== PAP9, Probable plastid-lipid-associated protein 9, chloroplastic in Arabidopsis thaliana [Q9M2P7] ==

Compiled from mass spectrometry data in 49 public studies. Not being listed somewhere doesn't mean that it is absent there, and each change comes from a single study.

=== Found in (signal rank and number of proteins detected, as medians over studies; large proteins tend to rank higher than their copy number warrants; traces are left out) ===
• seed [#1000 of 7800 (1 study)]
• leaf [#890 of 2700 (12 studies, middle half 740 to 1300)]
• rosette [#1100 of 3800 (3 studies, 870 to 1200)]
• leaf epidermis [#1500 of 3700 (1 study)]
• seedling [#1700 of 4700 (13 studies, middle half 1300 to 2500)]
• shoot [#1700 of 4400 (5 studies, 990 to 2200)]
• leaf epidermis (Arabidopsis thaliana with Fusarium graminearum) [#1500 of 3600 (1 study)]
• seedling (Arabidopsis thaliana with Actinacidiphila cocklensis) [#1400 of 2400 (1 study)]
• seedling (Arabidopsis thaliana with Actinacidiphila bryophytorum) [#1400 of 2400 (1 study)]
• dry seed [#1500 of 2800 (1 study)]
• whole plant [#2300 of 4800 (4 studies, 1000 to 3000)]
• root [#2700 of 6600 (5 studies, 1600 to 3200)]

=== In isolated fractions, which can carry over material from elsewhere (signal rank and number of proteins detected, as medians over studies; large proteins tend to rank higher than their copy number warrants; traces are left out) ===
• cultured cells, clathrin-coated vesicles [#240 of 3400 (1 study)]
• shoot, thylakoids [#280 of 2600 (1 study)]
• leaf, thylakoid membranes [#250 of 1100 (3 studies, 200 to 270)]
• leaf, chloroplasts [#380 of 1400 (1 study)]
• leaf, ammonium sulfate fraction [#380 of 1300 (1 study)]
• seed, polysomes [#780 of 5300 (1 study)]
• seed, monosomes [#1700 of 5900 (1 study)]

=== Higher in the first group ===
• Cvi-0 vs Col-0, imbibed seeds, monosomal fraction — seeds of Arabidopsis thaliana accession Cvi-0 vs seeds of Arabidopsis thaliana accession Col-0 — 3.4× (n=3)
• light-grown vs dark-grown — Arabidopsis thaliana cell suspension cultures — 1.6× (n=4)
• carbon starvation vs control with carbon — Arabidopsis thaliana Col-0 plants — 1.9× (n=4)
• nitrogen starvation vs control with nitrogen — Arabidopsis thaliana Col-0 plants — 1.7× (n=4)
• nitrogen starvation vs control with nitrogen, in atg5 knockout — Arabidopsis thaliana plants — 1.7× (n=4)
• nitrogen starvation vs control with nitrogen, in atg7 knockout — Arabidopsis thaliana plants — 2.5× (n=4)
• nitrogen starvation vs control with nitrogen, in atg8 nine-gene mutant — Arabidopsis thaliana plants — 2.6× (n=4)

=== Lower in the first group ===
• imbibed (48 h) vs freshly harvested seeds, polysomal fraction — seeds of Arabidopsis thaliana accession Col-0 — 15× (n=3)
• gun1-101 clpc1 double mutant (20 days) vs wild type (11 days) — seedlings of Arabidopsis thaliana Col-0 — 2.8× (n=3)
• proUBQ10::sfGFP-MfnG (OMY-producing) vs wild type — shoots of 14-day-old Arabidopsis thaliana seedlings grown on MS Gelzan plates — 2.3× (n=3)

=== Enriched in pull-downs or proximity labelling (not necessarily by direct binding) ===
• SWI3D-YFP pull-down vs YFP-only control — anti-GFP pull-downs from three-week-old Arabidopsis thaliana plants — quantified only in SWI3D bait (n=3)